eif3d, Eukaryotic translation initiation factor 3 subunit D, Xenopus tropicalis

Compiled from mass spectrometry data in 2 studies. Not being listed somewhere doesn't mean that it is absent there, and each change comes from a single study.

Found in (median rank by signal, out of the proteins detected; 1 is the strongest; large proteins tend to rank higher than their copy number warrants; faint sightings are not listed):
- toe tip with claw: no. 440 of 2100 (1 study)
- embryo: no. 490 of 1900 (1 study)
- back skin: no. 850 of 2100 (1 study)
- toe tip: no. 1100 of 2300 (1 study)

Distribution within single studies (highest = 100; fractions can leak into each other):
- toe tip with claw 100, back skin 28, toe tip 15

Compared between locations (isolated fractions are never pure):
- clawed inner toe tips vs back skin, in Xenopus tropicalis: 3.2-fold higher (n=3)